Title: I79_016939 Non-muscle caldesmon, Cricetulus griseus

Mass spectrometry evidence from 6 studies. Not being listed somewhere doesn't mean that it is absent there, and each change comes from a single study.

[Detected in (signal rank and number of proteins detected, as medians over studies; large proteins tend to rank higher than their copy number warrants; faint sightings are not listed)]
  CHO cells	#260 of 1100 (1 study)
  CHO-K1 cells	#730 of 3700 (4 studies, 360 to 1400)
  CHO-K1GS cells	#860 of 4700 (1 study)

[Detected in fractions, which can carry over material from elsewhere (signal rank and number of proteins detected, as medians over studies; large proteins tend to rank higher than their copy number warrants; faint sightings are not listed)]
  CHO cells, subcellular fractions pooled	#790 of 4600 (1 study)

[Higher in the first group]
  concentrated feed (hyperosmolality) vs control medium addition, day 6 — CHO DP-12 cells in fed-batch suspension culture, day 6 — 2-fold (n=4)